== Saccharomyces cerevisiae SHE3 (SWI5-dependent HO expression protein 3) [P38272] ==

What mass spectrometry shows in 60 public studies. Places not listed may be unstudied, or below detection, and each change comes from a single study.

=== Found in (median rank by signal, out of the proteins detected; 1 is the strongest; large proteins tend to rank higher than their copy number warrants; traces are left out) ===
cultured cells; no. 1600 of 3500 (51 studies, middle half 1300 to 1900)
colonies; no. 1500 of 2500 (1 study)
meiotic cells; no. 1600 of 2600 (1 study)

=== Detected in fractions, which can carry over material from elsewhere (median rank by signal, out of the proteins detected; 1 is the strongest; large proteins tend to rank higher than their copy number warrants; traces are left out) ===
cultured cells, vacuoles; no. 470 of 2100 (1 study)
cultured cells, chromatin; no. 810 of 4300 (2 studies, 300 to 1300)

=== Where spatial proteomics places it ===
actin-associated (UniProt gives endoplasmic reticulum); yeast cells
actin cytoskeleton (UniProt gives endoplasmic reticulum); yeast cells

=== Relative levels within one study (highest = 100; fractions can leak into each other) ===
fractions of cultured cells: crude membranes 100, whole 92, ER membranes, Rtn1 immunoisolation 54, carbonate-washed membranes 49
fractions of cultured cells: 30 kDa filter retentate 100, 50 kDa filter retentate 86, 100 kDa filter retentate 25
fractions of cultured cells: 78,000 g pellet 100, 24,000 g pellet 82, 12,000 g pellet 71, 1,000 g pellet 63, down to cytosol 37

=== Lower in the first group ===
soluble fraction of Saccharomyces cerevisiae cultures | 46 °C for 30 min vs 25 °C | 2.7-fold (n=3)
chromatin fraction of alpha-factor G1-arrested Saccharomyces cerevisiae cells | Zeocin vs untreated, in wild-type cells | 2.9-fold (n=3)
whole cells of Saccharomyces cerevisiae strain BY4741 | oleate vs glucose as carbon source | 2.1-fold (n=4)

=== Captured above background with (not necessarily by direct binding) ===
anti-GFP pull-downs from phosphate-starved Saccharomyces cerevisiae cells | GFP-Atg11 pull-down vs GFP alone | 3-fold (n=4)

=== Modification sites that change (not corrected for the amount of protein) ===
S343 phosphorylation (P38272): Saccharomyces cerevisiae cells grown in synthetic dextrose complete medium | rapamycin for 1 h vs untreated, in npr1 deletion cells | 1.6-fold lower (n=3)
S343 phosphorylation (P38272): Saccharomyces cerevisiae wild-type cells grown in synthetic dextrose complete medium | nitrogen starvation vs exponential growth, wild type | 1.5-fold lower (n=6)
S343 phosphorylation (P38272): Saccharomyces cerevisiae BY4741 cells | starvation vs exponential growth | 3.1-fold lower (n=2)
S348 phosphorylation (P38272): Saccharomyces cerevisiae cells grown in synthetic dextrose complete medium | rim15 deletion vs wild type, both treated with rapamycin for 1 h | 4.2-fold lower (n=3)
S348 phosphorylation (P38272): Saccharomyces cerevisiae cells grown in synthetic dextrose complete medium | rapamycin for 1 h vs untreated, in npr1 deletion cells | 1.5-fold higher (n=3)
S348 phosphorylation (P38272): W303 Saccharomyces cerevisiae cells synchronized in G1 with alpha factor and released | nocodazole mitotic arrest (90 min) vs early S-phase (30 min) after release from G1 | 2.8-fold lower (n=3)
S348 phosphorylation (P38272): Saccharomyces cerevisiae wild-type cells grown in synthetic dextrose complete medium | nitrogen starvation vs exponential growth, wild type | 2.7-fold lower (n=6)
S355 phosphorylation (P38272): Saccharomyces cerevisiae wild-type cells grown in synthetic dextrose complete medium | nitrogen starvation vs exponential growth, wild type | 2.7-fold higher (n=6)
S361 phosphorylation (P38272): Saccharomyces cerevisiae cells grown in synthetic dextrose complete medium | rim15 deletion vs wild type, both treated with rapamycin for 1 h | 5.1-fold lower (n=3)
S361 phosphorylation (P38272): W303 Saccharomyces cerevisiae cells synchronized in G1 with alpha factor and released | nocodazole mitotic arrest (90 min) vs early S-phase (30 min) after release from G1 | 2.3-fold lower (n=3)
S361 phosphorylation (P38272): Saccharomyces cerevisiae cells grown in SD medium | PKA inhibitor vs untreated, in exponential growth | 2.2-fold higher (n=3)
S361 phosphorylation (P38272): Saccharomyces cerevisiae BY4741 cells | starvation vs exponential growth | 6.1-fold lower (n=2)
S372 phosphorylation (P38272): Saccharomyces cerevisiae wild-type cells grown in synthetic dextrose complete medium | nitrogen starvation vs exponential growth, wild type | 1.9-fold lower (n=6)
S394 phosphorylation (P38272): W303 Saccharomyces cerevisiae cells synchronized in G1 with alpha factor and released | nocodazole mitotic arrest (90 min) vs early S-phase (30 min) after release from G1 | 1.4-fold lower (n=3)
S394 phosphorylation (P38272): Saccharomyces cerevisiae cells grown in SD medium | heat shock vs exponential growth, both untreated | 3-fold lower (n=3)
S394 phosphorylation (P38272): Saccharomyces cerevisiae BY4741 cells | starvation vs exponential growth | 17-fold lower (n=2)
S408 phosphorylation (P38272): Saccharomyces cerevisiae wild-type cells grown in synthetic dextrose complete medium | nitrogen starvation vs exponential growth, wild type | 1.6-fold lower (n=6)
S417 phosphorylation (P38272): Saccharomyces cerevisiae wild-type cells grown in synthetic dextrose complete medium | nitrogen starvation vs exponential growth, wild type | 2-fold lower (n=6)
T324 phosphorylation (P38272): W303 Saccharomyces cerevisiae cells synchronized in G1 with alpha factor and released | nocodazole mitotic arrest (90 min) vs early S-phase (30 min) after release from G1 | 1.7-fold lower (n=3)